## Metabolites identified in developing maize kernels at 16 days after pollination under control temperatures

Maize plants were grown in a controlled-environment facility at a normal temperature regime of 28 °C by day and 17 °C by night. Kernels were removed by hand from developing ears 16 days after pollination and frozen for metabolite profiling. At this stage the kernel is filling with starch and storage protein. These kernels are the unheated reference in a study that compared them with plants exposed to hot days, or to hot days and hot nights.

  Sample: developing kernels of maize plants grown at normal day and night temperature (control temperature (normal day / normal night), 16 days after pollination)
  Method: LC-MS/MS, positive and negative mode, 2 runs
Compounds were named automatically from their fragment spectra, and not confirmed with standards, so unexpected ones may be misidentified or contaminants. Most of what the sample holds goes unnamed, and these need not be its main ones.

Metabolite,Runs identified in
Citric acid,2/2
3-O-Feruloylquinic acid,1/2
4-Feruloylquinic acid,1/2
5'-Methylthioadenosine,1/2
ADP,1/2
AMP,1/2
Ascorbic acid,1/2
Aspartic acid,1/2
Azelaic acid,1/2
Feruloylputrescine,1/2
gamma-Glutamylcysteine,1/2
GDP,1/2
Glutamic acid,1/2
Histidine,1/2
Isocitric acid,1/2
Malic acid,1/2
Methionine,1/2
N-Monomethylarginine,1/2
N6-Succinyl-AMP,1/2
Pantothenic acid,1/2
S-Adenosylmethionine,1/2
S-Methylmethionine,1/2
Tyrosine,1/2
UDP,1/2

The identified compounds include the organic acids citrate, isocitrate and malate, nucleotides such as AMP, ADP, GDP and UDP, and several amino acids. Sulfur and methyl-group metabolism is well represented by S-adenosylmethionine, 5'-methylthioadenosine, S-methylmethionine, methionine and gamma-glutamylcysteine. Feruloylquinic acids and feruloylputrescine are hydroxycinnamate conjugates typical of grasses, though most names rest on a library match in a single run. The two runs are technical repeats of the same material, not separate plants.